**Mus musculus MOB kinase activator 2 (Mob2)**

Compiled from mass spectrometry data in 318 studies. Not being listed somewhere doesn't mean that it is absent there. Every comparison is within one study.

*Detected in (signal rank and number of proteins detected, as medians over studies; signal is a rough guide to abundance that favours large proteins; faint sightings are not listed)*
nucleus pulposus; no. 900 of 4300 (1 study)
midbrain; no. 1300 of 5100 (1 study)
reticulocytes; no. 970 of 2500 (1 study)
γδT17 cells; no. 1500 of 6100 (1 study)
quadriceps muscle; no. 1200 of 3100 (3 studies, 1100 to 1800)
cortex; no. 1700 of 6700 (1 study)
peripheral nerve; no. 1200 of 2900 (1 study)
kidney glomerulus; no. 2100 of 8800 (1 study)
hematopoietic progenitor cells; no. 1900 of 6600 (1 study)
Hoxb8-derived macrophages; no. 1600 of 4300 (1 study)
gastrocnemius muscle; no. 1600 of 3800 (4 studies, 500 to 2100)
pancreas; no. 2200 of 7400 (2 studies, 2000 to 2400)
CD8+ T cells; no. 2200 of 6800 (10 studies, middle half 2000 to 3300)
skeletal muscle; no. 1500 of 3000 (6 studies, 1100 to 2100)
mini-oocytes; no. 2100 of 6000 (1 study)
sciatic nerve; no. 2200 of 6400 (5 studies, 1600 to 2600)
bone marrow-derived macrophages; no. 2200 of 6400 (4 studies, 1900 to 2300)
peritoneal macrophages; no. 2300 of 6800 (1 study)
cultured microglia; no. 2400 of 7000 (1 study)
spinal cord macrophages; no. 2600 of 8400 (1 study)
colon; no. 2500 of 7500 (5 studies, 1400 to 4700)
paw skin; no. 2500 of 6900 (2 studies, 2200 to 2700)
pancreatic islets; no. 2700 of 8400 (3 studies, 2300 to 2800)
dorsal root ganglion; no. 2900 of 8800 (2 studies, 2600 to 3200)
muscle stem cells; no. 2400 of 5900 (2 studies, 1600 to 3100)
full-grown oocytes; no. 2000 of 4200 (1 study)
spleen; no. 2800 of 8100 (7 studies, 2600 to 3600)
bone marrow neutrophils; no. 2000 of 3800 (2 studies, 1900 to 2000)
subcutaneous white adipose tissue; no. 2600 of 6900 (2 studies, 2200 to 3100)
forebrain; no. 2700 of 7600 (1 study)
rectus femoris muscle; no. 1700 of 2700 (1 study)
natural killer cells; no. 2200 of 4600 (1 study)
ovary; no. 2700 of 6900 (2 studies, 2400 to 3000)
lung; no. 2800 of 7300 (8 studies, middle half 2200 to 3500)
inhibitory forebrain neurons; no. 2000 of 3800 (1 study)
right ventricle; no. 2300 of 4900 (3 studies, 2100 to 3300)
diaphragm; no. 2600 of 6100 (1 study)
liver sinusoidal endothelial cells; no. 2600 of 6500 (1 study)
T cells; no. 2700 of 6800 (2 studies, 2600 to 2900)
left ventricle; no. 2300 of 4800 (3 studies, 2100 to 2400)
NIH-3T3 cells; no. 2700 of 6800 (2 studies, 2200 to 3200)
morula; no. 2200 of 4300 (2 studies, 1400 to 2900)
thymus; no. 3000 of 7900 (2 studies, 2400 to 3600)
brain endothelial cells; no. 2800 of 7200 (1 study)
Hepa 1-6 cells; no. 2600 of 6100 (2 studies, 2400 to 2800)
IMG microglial cells; no. 3000 of 7700 (2 studies, 2600 to 3300)
cerebellum; no. 2800 of 6900 (3 studies, 2200 to 3300)
soleus muscle; no. 2300 of 4800 (5 studies, 1800 to 2700)
intestine; no. 2700 of 6200 (2 studies, 2200 to 3100)
tibialis anterior muscle; no. 1800 of 2800 (1 study)
glomeruli; no. 3400 of 9700 (1 study)
lung neutrophils; no. 2200 of 4200 (1 study)
lung tumor; no. 2500 of 5500 (1 study)
heart left ventricle; no. 2400 of 5100 (2 studies, 2400 to 2500)
gastric epithelial cells; no. 2300 of 4400 (1 study)
hypothalamus; no. 2800 of 6700 (4 studies, 1800 to 3800)
oocytes; no. 2400 of 4700 (2 studies)
splenic red pulp macrophages; no. 2800 of 6400 (1 study)
microglia; no. 2800 of 6100 (8 studies, middle half 2300 to 3000)
adipose tissue; no. 2900 of 6500 (1 study)
Paneth cells (Mus musculus with Salmonella enterica); no. 2400 of 4600 (1 study)
Paneth cells; no. 2400 of 4600 (1 study)
kidney tubules; no. 2900 of 6600 (1 study)
saliva; no. 1900 of 2700 (1 study)
tenocytes; no. 2900 of 6200 (1 study)
AML12 cells; no. 2800 of 5800 (2 studies, 2200 to 3500)
hippocampus; no. 3000 of 6700 (11 studies, middle half 2500 to 3700)
nucleus accumbens; no. 2700 of 5400 (1 study)
right atrium; no. 2800 of 5500 (2 studies, 1800 to 3700)
spermatocytes; no. 3100 of 7000 (1 study)
testis; no. 3200 of 7200 (5 studies, 2500 to 4100)
Hoxb8-derived neutrophils; no. 2400 of 3900 (1 study)
macrophages; no. 2800 of 5500 (2 studies, 2600 to 3100)
tendon; no. 2300 of 3600 (1 study)
colon (Mus musculus with Citrobacter rodentium); no. 2700 of 4700 (1 study)
marginal zone B cells; no. 2700 of 4900 (1 study)
splenic marginal zone B cells; no. 2700 of 4900 (1 study)
heart; no. 2700 of 4900 (14 studies, middle half 2600 to 3000)
blood basophils; no. 2400 of 3700 (1 study)
subcutaneous adipose tissue; no. 3700 of 8700 (1 study)
submandibular gland; no. 2400 of 3900 (1 study)
MH22a cells; no. 3100 of 6300 (1 study)
visceral adipose tissue; no. 3700 of 8700 (1 study)
brown adipose tissue; no. 2900 of 5300 (6 studies, 1900 to 3500)
liver; no. 3000 of 5700 (39 studies, middle half 2700 to 3400)
CD4+ T cells; no. 3400 of 7100 (7 studies, 2800 to 3500)
small intestine; no. 3300 of 6900 (1 study)
astrocytes; no. 3300 of 6800 (2 studies, 3200 to 3500)
late 2-cell embryo; no. 2900 of 5200 (2 studies, 2900 to 3000)
Th17 cells; no. 2800 of 4600 (2 studies, 1600 to 3900)
forebrain excitatory neurons; no. 2800 of 4700 (1 study)
striatum; no. 3400 of 6700 (4 studies, 1400 to 4300)
thoracic aorta; no. 3600 of 7900 (1 study)
sublingual gland; no. 2500 of 3900 (1 study)
epididymal white adipose tissue; no. 3400 of 6700 (2 studies, 2900 to 3800)
bEnd.3 cells; no. 3000 of 5300 (2 studies, 2600 to 3400)
C2C12 myotubes; no. 2500 of 3800 (3 studies, 2000 to 4400)
proximal colon; no. 3200 of 5900 (1 study)
spleen B cells; no. 3200 of 5900 (2 studies, 3000 to 3300)
bone marrow inflammatory monocytes; no. 3400 of 6700 (1 study)
intestinal epithelial cells; no. 3500 of 7300 (1 study)
spermatogonia; no. 3500 of 7300 (1 study)
Th2 cells; no. 3500 of 7100 (1 study)
colon epithelial cells; no. 3600 of 7300 (2 studies, 3200 to 3900)
preosteoclasts; no. 3100 of 5600 (1 study)
glomerulus; no. 3300 of 6100 (3 studies, 2700 to 3800)
aorta; no. 2800 of 4400 (3 studies, 2100 to 3000)
cytotoxic T cells; no. 3500 of 6800 (3 studies, 3400 to 3600)
spinal cord stem cell cultures; no. 3000 of 4900 (1 study)
hippocampal neurons; no. 3700 of 7300 (2 studies, 3200 to 4200)
blood progenitor cells; no. 3900 of 8300 (1 study)
immortalized bone marrow-derived macrophages; no. 3200 of 5400 (2 studies, 2500 to 3800)
bone marrow monocytes; no. 2800 of 4100 (1 study)
BV-2 cells; no. 3700 of 7100 (2 studies, 3500 to 3800)
brain; no. 3600 of 6900 (15 studies, middle half 3300 to 4200)
late 1-cell embryo; no. 3200 of 5200 (2 studies, 3100 to 3300)
distal colon; no. 3400 of 6000 (1 study)
gonadal white adipocytes; no. 3800 of 7600 (1 study)
lineage-negative bone marrow cells; no. 2800 of 4000 (1 study)
retina; no. 3600 of 6700 (4 studies, 3100 to 3900)
NSC-34 cells; no. 3500 of 6300 (1 study)
B16-F10 cells; no. 3800 of 7400 (1 study)
lymph node T cells; no. 3700 of 7000 (1 study)
cardiomyocytes; no. 3300 of 5500 (1 study)
small intestine epithelium; no. 3100 of 4900 (1 study)
mast cells; no. 3600 of 6600 (1 study)
kidney; no. 3600 of 6600 (9 studies, middle half 2200 to 4400)
Hoxb8 progenitor cells; no. 3100 of 4800 (1 study)
round spermatids; no. 3500 of 6100 (2 studies, 3500 to 3600)
cultured hippocampal neurons; no. 3000 of 4400 (1 study)
C2C12 cells; no. 3500 of 6100 (2 studies, 3300 to 3800)
MII oocytes; no. 3300 of 5200 (2 studies, 3200 to 3500)
RAW264.7 cells; no. 3200 of 4900 (1 study)
embryonic stem cells; no. 3900 of 7200 (7 studies, 2200 to 5000)
stomach; no. 4100 of 8000 (2 studies, 4100 to 4200)
neural retina; no. 3400 of 5300 (1 study)
B cells; no. 3800 of 6800 (2 studies, 2600 to 5100)
hepatoma cells; no. 4400 of 8600 (1 study)
immortalized macrophages; no. 3300 of 4900 (1 study)
colon epithelium (Mus musculus with Citrobacter rodentium); no. 3800 of 6300 (1 study)
cortical neurons; no. 3800 of 6500 (4 studies, 2900 to 5100)
embryonic fibroblasts; no. 3900 of 6800 (8 studies, middle half 3300 to 4300)
B16 cells; no. 3600 of 5600 (1 study)
cardiac outflow tract; no. 3800 of 6200 (1 study)
primary neurons; no. 4600 of 9200 (1 study)
N9 microglia; no. 3900 of 6300 (1 study)
pancreatic cancer cells; no. 4100 of 7100 (1 study)
prefrontal cortex; no. 3900 of 6300 (2 studies, 3700 to 4000)
podocytes; no. 4200 of 7400 (1 study)
ileum; no. 3900 of 6100 (1 study)
cerebral cortex; no. 4100 of 7000 (4 studies, 2500 to 5200)
cortical astrocytes; no. 4000 of 6500 (1 study)
pluripotent stem cells; no. 4200 of 7000 (1 study)
hepatocytes; no. 4400 of 7700 (2 studies, 4200 to 4700)
activated B cells; no. 4500 of 7800 (2 studies, 3900 to 5100)
blood myeloid cells; no. 3900 of 6000 (1 study)
femur; no. 4000 of 6200 (1 study)
pancreatic epithelial cells; no. 3800 of 5400 (1 study)
anterior presomitic mesoderm; no. 4500 of 7800 (1 study)
forearm bone; no. 4200 of 6400 (1 study)
pelvis; no. 4100 of 6100 (1 study)
Ba/F3 cells; no. 4000 of 5700 (1 study)
posterior presomitic mesoderm; no. 4700 of 7400 (1 study)
ML-1 cells; no. 4600 of 7000 (1 study)
Neuro-2a cells; no. 4700 of 7200 (2 studies, 4400 to 5000)
MIN6 cells; no. 5200 of 8300 (1 study)
lung fibroblasts; no. 4900 of 7100 (1 study)
somites; no. 5100 of 7500 (1 study)
embryo head; no. 5100 of 7400 (1 study)
thalamus; no. 6100 of 8800 (1 study)

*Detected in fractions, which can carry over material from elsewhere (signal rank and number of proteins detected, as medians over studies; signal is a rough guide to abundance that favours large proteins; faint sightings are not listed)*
small intestinal epithelial cells, cytosol; no. 490 of 4900 (1 study)
mesothelial cells, cytosol; no. 460 of 4200 (1 study)
brain microvessels, microvascular fragments; no. 1100 of 9100 (1 study)
mesothelial cells, membranes; no. 1300 of 6000 (1 study)
bone marrow, cytoplasm; no. 2100 of 7300 (1 study)

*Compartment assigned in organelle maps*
cytoplasm; liver

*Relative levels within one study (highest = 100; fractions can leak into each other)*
cultured microglia 100, microglia 55, BV-2 cells 40
sciatic nerve 100, paw skin 67, dorsal spinal cord 67, dorsal root ganglion 46

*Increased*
neutrophils differentiated from mouse Hoxb8 cells for 4 days vs mouse Hoxb8 cell-derived progenitors, before differentiation | day 4 neutrophils vs day 0 progenitors, control cells | 1.6× (n=3)

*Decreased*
primary B cells from mouse lymph nodes, activated in culture | LPS + IL-4 stimulation vs naive | 2.7× (n=3)
CD19+ B cells sorted from lymph nodes of adult C57BL/6 mice | LPS and IL-4 (24 h) vs naive | 1.6× (n=3)
B cells purified from lymph nodes of adult C57BL/6 mice | anti-CD40 + IL-4 (40 h) vs naive | 2.1× (n=3)
B cells purified from lymph nodes of adult C57BL/6 mice | anti-IgM + anti-CD40 + IL-4 (40 h) vs naive | 2.3× (n=3)
B cells purified from lymph nodes of adult C57BL/6 mice | anti-IgM + IL-4 (40 h) vs naive | 3× (n=3)
FACS-sorted blood progenitor cells from mice | GATA-2 -77 enhancer mutant vs wild type | 1.5× (n=3)
sorted CD45-intermediate B220-intermediate IgM-negative pro- and pre-B cell precursors from bone marrow of mice | leukemia with heterozygous mutant IL7R vs control pro/pre-B cells | 1.7× (n=3)
primary CD4+ T cells from mice transduced with an empty vector | CD3/CD28 activation for 24 h vs non-stimulated, empty vector | 1.8× (n=4)
primary CD4+ T cells from mice transduced with an empty vector | CD3/CD28 activation for 48 h vs non-stimulated, empty vector | 2.5× (n=4)
CD8+ T cells from wild-type mice | CD3/CD28 stimulation for 48 h vs not stimulated, Foxk1 knockout | 1.9× (n=4)
decellularized extracellular matrix of colon from mice | DSS colitis day 80 vs healthy | 4.7× (n=5)
EpCAM+ colonic epithelial cells sorted from distal colon of C57BL/6 mice | wild-type C. rodentium-attached cells (6 dpi) vs uninfected | 2× (n=3)
EpCAM+ colonic epithelial cells sorted from distal colon of C57BL/6 mice | CRM12 C. rodentium-attached cells (6 dpi) vs uninfected | 2.1× (n=3)
gastrocnemius muscle of adult male mice | COX10 knockout vs wild type | 1.9× (n=3)
hearts of mice | AAV wild-type Rbm20 vs PBS, in wild-type mice | 1.4× (n=4)
distant normal liver tissue of mice with hepatocellular carcinoma | HCC recurrence vs no recurrence | 1.5× (n=7)
oocytes isolated from mouse ovaries | postnatal day 5 vs day 2 | 1.8× (n=6)

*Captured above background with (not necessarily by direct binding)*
streptavidin pull-downs of biotin-tetrazine clicked proteins from mouse DC2.4 dendritic cells | 10 µM sterculic acid vs vehicle, both after 100 ng/mL LPS for 24 h | 2.2× (n=3)

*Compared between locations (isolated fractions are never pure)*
extracellular vesicles from mouse 4T1 breast cancer cells | MoVes vs large EVs | 5× lower (n=3)
Mus musculus | liver vs brain | 1.4× lower (n=2)
Mus musculus T-cell blasts | TIS vs parental cell lysate | 9.4× higher (n=3)
Mus musculus T-cell blasts | TIS vs parental cell lysate | 3.3× higher (n=3)
Mus musculus T-cell blasts | exosomes vs parental cell lysate | 3.1× higher (n=3)